Title: 5'-3' exoribonuclease 1 (XRN1) in Saccharomyces cerevisiae

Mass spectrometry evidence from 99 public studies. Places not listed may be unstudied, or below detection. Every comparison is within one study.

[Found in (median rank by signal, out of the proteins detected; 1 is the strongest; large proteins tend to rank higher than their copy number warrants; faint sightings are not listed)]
  cultured cells; #510 of 3000 (83 studies, middle half 290 to 730)
  colonies; #700 of 2500 (1 study)
  meiotic cells; #790 of 2600 (1 study)

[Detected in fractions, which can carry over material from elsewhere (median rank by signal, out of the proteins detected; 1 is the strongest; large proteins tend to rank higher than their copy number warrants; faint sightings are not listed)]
  cultured cells, crude membranes; #39 of 3500 (1 study)
  cultured cells, nucleus; #85 of 3400 (1 study)
  cultured cells, chromatin; #190 of 4300 (2 studies, 110 to 280)
  cultured cells, vacuoles; #120 of 1200 (3 studies, 120 to 350)
  cultured cells, polysome fraction F2 (disomes); #120 of 920 (1 study)
  cultured cells, polysome fraction F4; #120 of 810 (1 study)
  cultured cells, heavy polysome fraction F5; #120 of 680 (1 study)
  cultured cells, polysome fraction F3; #130 of 840 (1 study)
  cultured cells, carbonate-washed membranes; #250 of 2900 (1 study)
  cultured cells, 12,000 g pellet; #350 of 3600 (1 study)
  cultured cells, 24,000 g pellet; #350 of 3400 (1 study)
  cultured cells, 78,000 g pellet; #390 of 2800 (1 study)
  cultured cells, 6,000 g pellet; #460 of 4000 (1 study)
  cultured cells, monosome fraction F1; #240 of 1000 (1 study)
  cultured cells, ribosomes; #350 of 1900 (1 study)
  cultured cells, insoluble fraction; #460 of 3000 (2 studies, 240 to 670)
  cultured cells, soluble fraction; #430 of 2200 (2 studies, 370 to 490)
  cultured cells, 1,000 g pellet; #630 of 3900 (1 study)
  cultured cells, 3,000 g pellet; #660 of 3900 (1 study)
  cultured cells, mitochondria; #680 of 3500 (2 studies, 230 to 1100)
  cultured cells, ER membranes, Rtn1 immunoisolation; #640 of 2300 (1 study)
  cultured cells, ER membranes, Elo3 immunoisolation; #620 of 2100 (1 study)

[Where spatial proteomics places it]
  cytosol; yeast cells
  ribosome; yeast cells

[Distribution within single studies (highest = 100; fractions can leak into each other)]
  fractions of cultured cells: crude membranes 100, whole 73, carbonate-washed membranes 37, ER membranes, Rtn1 immunoisolation 21
  fractions of cultured cells: 30 kDa filter retentate 100, 50 kDa filter retentate 38, 100 kDa filter retentate 19
  fractions of cultured cells: 12,000 g pellet 100, 6,000 g pellet 96, 24,000 g pellet 90, 3,000 g pellet 73, down to cytosol 15

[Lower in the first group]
  46 °C for 10 min vs 25 °C [soluble fraction of Saccharomyces cerevisiae cultures]: 7.4-fold (n=3)
  46 °C for 30 min vs 25 °C [soluble fraction of Saccharomyces cerevisiae cultures]: 60-fold (n=3)
  42 °C for 60 min vs 25 °C, Hsf1-depleted Msn2/4-deleted cells [Saccharomyces cerevisiae cells]: 2.1-fold (n=3)
  H2O2 (0.4 mM, 1 h) vs unstressed, eIF4G1-only strain [Saccharomyces cerevisiae homogenic eIF4G1-only strain cells grown in SCD medium]: 1.6-fold (n=4)
  41°C for 4 h vs 25°C, in wild-type [Saccharomyces cerevisiae BY4741 cells grown in YPD]: 1.5-fold (n=3)

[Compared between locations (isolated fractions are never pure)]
  pellet vs supernatant fraction, unstressed [high-speed sedimentation fractions of cross-linked lysate of Saccharomyces cerevisiae cells expressing Myc-tagged Tpk3]: 1.6-fold higher (n=3)
  Elo3-isolated ER membranes vs whole cell lysate [Saccharomyces cerevisiae cells expressing Elo3 bait grown in SCD complete medium]: 1.3-fold lower (n=3)
  Rtn1-isolated ER membranes vs whole cell lysate [Saccharomyces cerevisiae cells expressing Rtn1 bait grown in SCD complete medium]: 1.4-fold lower (n=3)

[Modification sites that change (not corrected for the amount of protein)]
  S1271 phosphorylation (P22147): nitrogen starvation vs exponential growth, wild type [Saccharomyces cerevisiae wild-type cells grown in synthetic dextrose complete medium]: 2.9-fold lower (n=6)
  S1307 phosphorylation (P22147): starvation vs exponential growth [Saccharomyces cerevisiae BY4741 cells]: 13-fold higher (n=2)
  S1329 phosphorylation (P22147): starvation vs exponential growth [Saccharomyces cerevisiae BY4741 cells]: 4.7-fold higher (n=2)
  S1467 phosphorylation (P22147): starvation vs exponential growth [Saccharomyces cerevisiae BY4741 cells]: 4.6-fold higher (n=2)
  S1480 phosphorylation (P22147): rapamycin for 1 h vs untreated, in npr1 deletion cells [Saccharomyces cerevisiae cells grown in synthetic dextrose complete medium]: 1.7-fold higher (n=3)
  S1480 phosphorylation (P22147): nitrogen starvation vs exponential growth, wild type [Saccharomyces cerevisiae wild-type cells grown in synthetic dextrose complete medium]: 2.8-fold higher (n=6)
  S1501 phosphorylation (P22147): rapamycin for 1 h vs untreated, in npr1 deletion cells [Saccharomyces cerevisiae cells grown in synthetic dextrose complete medium]: 1.6-fold higher (n=3)
  S1505 phosphorylation (P22147): rapamycin for 1 h vs untreated, in npr1 deletion cells [Saccharomyces cerevisiae cells grown in synthetic dextrose complete medium]: 2-fold higher (n=3)
  S1505 phosphorylation (P22147): starvation vs exponential growth [Saccharomyces cerevisiae BY4741 cells]: 14-fold higher (n=2)
  S1510 phosphorylation (P22147): 8 days of starvation vs exponential growth, both untreated [Saccharomyces cerevisiae cells grown in SD medium]: 12-fold lower (n=3)
  S1510 phosphorylation (P22147): starvation vs exponential growth [Saccharomyces cerevisiae BY4741 cells]: 3.8-fold lower (n=2)
  S1515 phosphorylation (P22147): nitrogen starvation vs exponential growth, wild type [Saccharomyces cerevisiae wild-type cells grown in synthetic dextrose complete medium]: 1.6-fold higher (n=6)
  S368 phosphorylation (P22147): nitrogen starvation vs exponential growth, wild type [Saccharomyces cerevisiae wild-type cells grown in synthetic dextrose complete medium]: 2.1-fold higher (n=6)
  T1269 phosphorylation (P22147): nitrogen starvation vs exponential growth, wild type [Saccharomyces cerevisiae wild-type cells grown in synthetic dextrose complete medium]: 2.4-fold lower (n=6)